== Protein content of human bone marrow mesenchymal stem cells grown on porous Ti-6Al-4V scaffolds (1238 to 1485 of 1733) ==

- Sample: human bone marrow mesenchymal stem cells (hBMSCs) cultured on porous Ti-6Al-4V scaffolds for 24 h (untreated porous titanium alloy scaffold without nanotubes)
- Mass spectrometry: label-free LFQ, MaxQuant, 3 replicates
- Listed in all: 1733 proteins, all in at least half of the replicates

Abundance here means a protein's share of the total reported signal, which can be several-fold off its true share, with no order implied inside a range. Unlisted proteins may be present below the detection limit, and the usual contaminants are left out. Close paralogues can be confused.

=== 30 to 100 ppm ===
- ABCD3 ATP-binding cassette sub-family D member 3 [P28288]
- ACADM Medium-chain specific acyl-CoA dehydrogenase, mitochondrial [P11310]
- ACO2 Aconitate hydratase, mitochondrial [Q99798]
- ACOT2/ACOT1 Acyl-coenzyme A thioesterase 2, mitochondrial [P49753]
- ACSL3 Fatty acid CoA ligase Acsl3 [O95573]
- ACTR1B Beta-centractin [P42025]
- ADK Adenosine kinase [P55263]
- ADSL Adenylosuccinate lyase [P30566]
- ALAD Delta-aminolevulinic acid dehydratase [P13716]
- ALCAM CD166 antigen [Q13740]
- ALG5 Dolichyl-phosphate beta-glucosyltransferase [Q9Y673]
- AMPD2 AMP deaminase 2 [Q01433]
- AP1B1 AP-1 complex subunit beta-1 [Q10567]
- AP2A2 AP-2 complex subunit alpha-2 [O94973]
- AP3D1 AP-3 complex subunit delta-1 [O14617]
- AP3S1 AP-3 complex subunit sigma-1 [Q92572]
- APEH Acylamino-acid-releasing enzyme [P13798]
- API5 Apoptosis inhibitor 5 [Q9BZZ5]
- ARPC1A Actin-related protein 2/3 complex subunit 1A [Q92747]
- ARSB Arylsulfatase B [P15848]
- ASAH1 Acid ceramidase [Q13510]
- ATG3 Ubiquitin-like-conjugating enzyme ATG3 [Q9NT62]
- ATP6V1C1 V-type proton ATPase subunit C 1 [P21283]
- ATXN10 Ataxin-10 [Q9UBB4]
- ATXN2L Ataxin-2-like protein [Q8WWM7]
- BIN3 Bridging integrator 3 [Q9NQY0]
- BROX BRO1 domain-containing protein BROX [Q5VW32]
- CAD Multifunctional protein CAD [P27708]
- CAND1 Cullin-associated NEDD8-dissociated protein 1 [Q86VP6]
- CAPRIN1 Caprin-1 [Q14444]
- CCDC22 Coiled-coil domain-containing protein 22 [O60826]
- CCDC6 Coiled-coil domain-containing protein 6 [Q16204]
- CHORDC1 Cysteine and histidine-rich domain-containing protein 1 [Q9UHD1]
- CIRBP Cold-inducible RNA-binding protein [Q14011]
- COA3 Cytochrome c oxidase assembly factor 3 homolog, mitochondrial [Q9Y2R0]
- COL4A2 Collagen alpha-2(IV) chain [P08572]
- COL6A2 Collagen alpha-2(VI) chain [P12110]
- COMMD1 COMM domain-containing protein 1 [Q8N668]
- CPA4 Carboxypeptidase A4 [Q9UI42]
- CPOX Oxygen-dependent coproporphyrinogen-III oxidase, mitochondrial [P36551]
- CPSF6 Cleavage and polyadenylation specificity factor subunit 6 [Q16630]
- CRAT Carnitine O-acetyltransferase [P43155]
- CRKL Crk-like protein [P46109]
- CSK Tyrosine-protein kinase CSK [P41240]
- CSNK2A2 Casein kinase II subunit alpha' [P19784]
- CSPG4 Chondroitin sulfate proteoglycan 4 [Q6UVK1]
- CTNND1 Catenin delta-1 [O60716]
- DBN1 Drebrin [Q16643]
- DCTN1 Dynactin subunit 1 [Q14203]
- DDX17 Probable ATP-dependent RNA helicase DDX17 [Q92841]
- DNAJB1 DnaJ homolog subfamily B member 1 [P25685]
- DNAJB4 DnaJ homolog subfamily B member 4 [Q9UDY4]
- DNM1L Dynamin-1-like protein [O00429]
- DNM2 Dynamin-2 [P50570]
- DPP9 Dipeptidyl peptidase 9 [Q86TI2]
- DRG2 Developmentally-regulated GTP-binding protein 2 [P55039]
- DYNC1I2 Cytoplasmic dynein 1 intermediate chain 2 [Q13409]
- ECHDC1 Ethylmalonyl-CoA decarboxylase [Q9NTX5]
- EIF2AK2 Interferon-induced, double-stranded RNA-activated protein kinase [P19525]
- EIF2B1 Translation initiation factor eIF2B subunit alpha [Q14232]
- EIF2B2 Translation initiation factor eIF2B subunit beta [P49770]
- EIF3B Eukaryotic translation initiation factor 3 subunit B [P55884]
- EIF3C/EIF3CL Eukaryotic translation initiation factor 3 subunit C [Q99613]
- EIF3E Eukaryotic translation initiation factor 3 subunit E [P60228]
- EIF4B Eukaryotic translation initiation factor 4B [P23588]
- ELMOD2 ELMO domain-containing protein 2 [Q8IZ81]
- ERO1A ERO1-like protein alpha [Q96HE7]
- FAF2 FAS-associated factor 2 [Q96CS3]
- FERMT2 Fermitin family homolog 2 [Q96AC1]
- FKBP15 FK506-binding protein 15 [Q5T1M5]
- FKBP8 Peptidyl-prolyl cis-trans isomerase FKBP8 [Q14318]
- FLII Protein flightless-1 homolog [Q13045]
- FLOT1 Flotillin-1 [O75955]
- FLRT2 Leucine-rich repeat transmembrane protein FLRT2 [O43155]
- FNDC3B Fibronectin type III domain-containing protein 3B [Q53EP0]
- FNTA Protein farnesyltransferase/geranylgeranyltransferase type-1 subunit alpha [P49354]
- FUBP3 Far upstream element-binding protein 3 [Q96I24]
- GAA Lysosomal alpha-glucosidase [P10253]
- GABARAPL2 Gamma-aminobutyric acid receptor-associated protein-like 2 [P60520]
- GCDH Glutaryl-CoA dehydrogenase, mitochondrial [Q92947]
- GCLM Glutamate--cysteine ligase regulatory subunit [P48507]
- GCN1 Stalled ribosome sensor GCN1 [Q92616]
- GGH Gamma-glutamyl hydrolase [Q92820]
- GLB1 Beta-galactosidase [P16278]
- GLT8D1 Glycosyltransferase 8 domain-containing protein 1 [Q68CQ7]
- GNS N-acetylglucosamine-6-sulfatase [P15586]
- GORASP2 Golgi reassembly-stacking protein 2 [Q9H8Y8]
- GPS1 COP9 signalosome complex subunit 1 [Q13098]
- GSDME Gasdermin-E [O60443]
- HEBP1 Heme-binding protein 1 [Q9NRV9]
- HMGCL Hydroxymethylglutaryl-CoA lyase, mitochondrial [P35914]
- HNRNPAB Heterogeneous nuclear ribonucleoprotein A/B [Q99729]
- HPCAL1/HPCA Hippocalcin-like protein 1 [P37235]
- HSDL2 Hydroxysteroid dehydrogenase-like protein 2 [Q6YN16]
- HSPA2 Heat shock-related 70 kDa protein 2 [P54652]
- IAH1 Isoamyl acetate-hydrolyzing esterase 1 homolog [Q2TAA2]
- IARS2 Isoleucine--tRNA ligase, mitochondrial [Q9NSE4]
- IDH3B Isocitrate dehydrogenase [NAD] subunit beta, mitochondrial [O43837]
- IFI16 Gamma-interferon-inducible protein 16 [Q16666]
- ILF3 Interleukin enhancer-binding factor 3 [Q12906]
- IMMT MICOS complex subunit MIC60 [Q16891]
- IMP4 U3 small nucleolar ribonucleoprotein protein IMP4 [Q96G21]
- IPO4 Importin-4 [Q8TEX9]
- IPO5 Importin-5 [O00410]
- IRGQ Immunity-related GTPase family Q protein [Q8WZA9]
- ITGA11 Integrin alpha-11 [Q9UKX5]
- ITM2B Integral membrane protein 2B [Q9Y287]
- JUP Junction plakoglobin [P14923]
- KLC1 Kinesin light chain 1 [Q07866]
- KTN1 Kinectin [Q86UP2]
- L3HYPDH Trans-3-hydroxy-L-proline dehydratase [Q96EM0]
- LETM1 Mitochondrial proton/calcium exchanger protein [O95202]
- LIMA1 LIM domain and actin-binding protein 1 [Q9UHB6]
- LMCD1 LIM and cysteine-rich domains protein 1 [Q9NZU5]
- LONP1 Lon protease homolog, mitochondrial [P36776]
- LOX Protein-lysine 6-oxidase [P28300]
- LPP Lipoma-preferred partner [Q93052]
- LRPPRC Leucine-rich PPR motif-containing protein, mitochondrial [P42704]
- LSS Lanosterol synthase [P48449]
- LZTFL1 Leucine zipper transcription factor-like protein 1 [Q9NQ48]
- MACF1 Microtubule-actin cross-linking factor 1, isoforms 1/2/3/4/5 [Q9UPN3]
- MAGED2 Melanoma-associated antigen D2 [Q9UNF1]
- MAP1A Microtubule-associated protein 1A [P78559]
- MARS1 Methionine--tRNA ligase, cytoplasmic [P56192]
- MAVS Mitochondrial antiviral-signaling protein [Q7Z434]
- MCM5 DNA replication licensing factor MCM5 [P33992]
- MCMBP Mini-chromosome maintenance complex-binding protein [Q9BTE3]
- MOGS Mannosyl-oligosaccharide glucosidase [Q13724]
- MRI1 Methylthioribose-1-phosphate isomerase [Q9BV20]
- MRPL11 Large ribosomal subunit protein uL11m [Q9Y3B7]
- MRPL13 Large ribosomal subunit protein uL13m [Q9BYD1]
- MRPL17 Large ribosomal subunit protein bL17m [Q9NRX2]
- MRPL23 Large ribosomal subunit protein uL23m [Q16540]
- MTDH Protein LYRIC [Q86UE4]
- MTHFD1 C-1-tetrahydrofolate synthase, cytoplasmic [P11586]
- MYG1 MYG1 exonuclease [Q9HB07]
- MYO9B Unconventional myosin-IXb [Q13459]
- NADK2 NAD kinase 2, mitochondrial [Q4G0N4]
- NAPG Gamma-soluble NSF attachment protein [Q99747]
- NCEH1 Neutral cholesterol ester hydrolase 1 [Q6PIU2]
- NDUFA12 NADH dehydrogenase [ubiquinone] 1 alpha subcomplex subunit 12 [Q9UI09]
- NDUFA2 NADH dehydrogenase [ubiquinone] 1 alpha subcomplex subunit 2 [O43678]
- NDUFAF2 NADH dehydrogenase [ubiquinone] 1 alpha subcomplex assembly factor 2 [Q8N183]
- NDUFS2 NADH dehydrogenase [ubiquinone] iron-sulfur protein 2, mitochondrial [O75306]
- NOMO2/NOMO1/NOMO3 BOS complex subunit NOMO2 [Q5JPE7]
- NRP2 Neuropilin-2 [O60462]
- NSF Vesicle-fusing ATPase [P46459]
- NT5C2 Cytosolic purine 5'-nucleotidase [P49902]
- NT5DC2 5'-nucleotidase domain-containing protein 2 [Q9H857]
- NTPCR Cancer-related nucleoside-triphosphatase [Q9BSD7]
- NUDCD2 NudC domain-containing protein 2 [Q8WVJ2]
- NUDT5 ADP-sugar pyrophosphatase [Q9UKK9]
- OCIAD1 OCIA domain-containing protein 1 [Q9NX40]
- OPTN Optineurin [Q96CV9]
- OSBP Oxysterol-binding protein 1 [P22059]
- P3H1 Prolyl 3-hydroxylase 1 [Q32P28]
- PACSIN2 Protein kinase C and casein kinase substrate in neurons protein 2 [Q9UNF0]
- PAWR PRKC apoptosis WT1 regulator protein [Q96IZ0]
- PDGFRA Platelet-derived growth factor receptor alpha [P16234]
- PDLIM3 PDZ and LIM domain protein 3 [Q53GG5]
- PLEKHO2 Pleckstrin homology domain-containing family O member 2 [Q8TD55]
- PLOD3 Multifunctional procollagen lysine hydroxylase and glycosyltransferase LH3 [O60568]
- PMVK Phosphomevalonate kinase [Q15126]
- POFUT2 GDP-fucose protein O-fucosyltransferase 2 [Q9Y2G5]
- PPP1CB Serine/threonine-protein phosphatase PP1-beta catalytic subunit [P62140]
- PPP1R12A Protein phosphatase 1 regulatory subunit 12A [O14974]
- PPP2R2A Serine/threonine-protein phosphatase 2A 55 kDa regulatory subunit B alpha isoform [P63151]
- PPP3CA Protein phosphatase 3 catalytic subunit alpha [Q08209]
- PPP5C Serine/threonine-protein phosphatase 5 [P53041]
- PRKDC DNA-dependent protein kinase catalytic subunit [P78527]
- PRPF19 Pre-mRNA-processing factor 19 [Q9UMS4]
- PRPS1/PRPS2/PRPS1L1 Ribose-phosphate pyrophosphokinase 1 [P60891]
- PRPSAP1 Phosphoribosyl pyrophosphate synthase-associated protein 1 [Q14558]
- PRRC1 Protein PRRC1 [Q96M27]
- PSMD1 26S proteasome non-ATPase regulatory subunit 1 [Q99460]
- PSMD5 26S proteasome non-ATPase regulatory subunit 5 [Q16401]
- PTPA Serine/threonine-protein phosphatase 2A activator [Q15257]
- PUF60 Poly(U)-binding-splicing factor PUF60 [Q9UHX1]
- PXDN Peroxidasin homolog [Q92626]
- QARS1 Glutamine--tRNA ligase [P47897]
- RAB27B Ras-related protein Rab-27B [O00194]
- RAP1GDS1 Rap1 GTPase-GDP dissociation stimulator 1 [P52306]
- RAP2B/RAP2C/RAP2A Ras-related protein Rap-2b [P61225]
- RBM4/RBM4B RNA-binding protein 4 [Q9BWF3]
- RHEB GTP-binding protein Rheb [Q15382]
- RIC8A Chaperone Ric-8A [Q9NPQ8]
- RO60 RNA-binding protein RO60 [P10155]
- RPS27 Small ribosomal subunit protein eS27 [P42677]
- SCAMP2 Secretory carrier-associated membrane protein 2 [O15127]
- SCAMP3 Secretory carrier-associated membrane protein 3 [O14828]
- SERPINB8 Serpin B8 [P50452]
- SF1 Splicing factor 1 [Q15637]
- SF3A3 Splicing factor 3A subunit 3 [Q12874]
- SF3B1 Splicing factor 3B subunit 1 [O75533]
- SGSH N-sulphoglucosamine sulphohydrolase [P51688]
- SLC25A12 Electrogenic aspartate/glutamate antiporter SLC25A12, mitochondrial [O75746]
- SLC25A13 Electrogenic aspartate/glutamate antiporter SLC25A13, mitochondrial [Q9UJS0]
- SLMAP Sarcolemmal membrane-associated protein [Q14BN4]
- SNX6 Sorting nexin-6 [Q9UNH7]
- SPTLC1 Serine palmitoyltransferase 1 [O15269]
- STAT2 Signal transducer and activator of transcription 2 [P52630]
- STT3A Dolichyl-diphosphooligosaccharide--protein glycosyltransferase subunit STT3A [P46977]
- STUB1 E3 ubiquitin-protein ligase CHIP [Q9UNE7]
- SUMF2 Inactive C-alpha-formylglycine-generating enzyme 2 [Q8NBJ7]
- SYNPO2 Synaptopodin-2 [Q9UMS6]
- TIAL1 Nucleolysin TIAR [Q01085]
- TMEM119 Transmembrane protein 119 [Q4V9L6]
- TMEM214 Transmembrane protein 214 [Q6NUQ4]
- TNS3 Tensin-3 [Q68CZ2]
- TOMM70 Mitochondrial import receptor subunit TOM70 [O94826]
- TRA2B Transformer-2 protein homolog beta [P62995]
- TRAP1 Heat shock protein 75 kDa, mitochondrial [Q12931]
- TRIM28 Transcription intermediary factor 1-beta [Q13263]
- TRMT112 Multifunctional methyltransferase subunit TRM112-like protein [Q9UI30]
- TSFM Elongation factor Ts, mitochondrial [P43897]
- TSG101 Tumor susceptibility gene 101 protein [Q99816]
- TTLL12 Tubulin--tyrosine ligase-like protein 12 [Q14166]
- TTYH3 Protein tweety homolog 3 [Q9C0H2]
- UAP1 UDP-N-acetylhexosamine pyrophosphorylase [Q16222]
- UMPS Uridine 5'-monophosphate synthase [P11172]
- UQCRB Cytochrome b-c1 complex subunit 7 [P14927]
- USO1 General vesicular transport factor p115 [O60763]
- VAMP5 Vesicle-associated membrane protein 5 [O95183]
- VARS1 Valine--tRNA ligase [P26640]
- VPS25 Vacuolar protein-sorting-associated protein 25 [Q9BRG1]
- XPO1 Exportin-1 [O14980]
- ZMPSTE24 CAAX prenyl protease 1 homolog [O75844]

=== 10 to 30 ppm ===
- ABI1 Abl interactor 1 [Q8IZP0]
- ACAD9 Complex I assembly factor ACAD9, mitochondrial [Q9H845]
- AHNAK2 Protein AHNAK2 [Q8IVF2]
- ANKRD28 Serine/threonine-protein phosphatase 6 regulatory ankyrin repeat subunit A [O15084]
- ATP2B4 Plasma membrane calcium-transporting ATPase 4 [P23634]
- CYFIP1 Cytoplasmic FMR1-interacting protein 1 [Q7L576]
- DNAJC13 DnaJ homolog subfamily C member 13 [O75165]
- DR1 Protein Dr1 [Q01658]
- EIF3M Eukaryotic translation initiation factor 3 subunit M [Q7L2H7]
- FADS2 Acyl-CoA 6-desaturase [O95864]
- GOLGA3 Golgin subfamily A member 3 [Q08378]
- GYS1 Glycogen [starch] synthase, muscle [P13807]
- LARP1 La-related protein 1 [Q6PKG0]
- LGALS3BP Galectin-3-binding protein [Q08380]
- MRPS22 Small ribosomal subunit protein mS22 [P82650]
- NCKAP1 Nck-associated protein 1 [Q9Y2A7]
- PDIA5 Protein disulfide-isomerase A5 [Q14554]
- PFKL ATP-dependent 6-phosphofructokinase, liver type [P17858]
- POR NADPH--cytochrome P450 reductase [P16435]
- PTPN23 Tyrosine-protein phosphatase non-receptor type 23 [Q9H3S7]
- TMEM165 Putative divalent cation/proton antiporter TMEM165 [Q9HC07]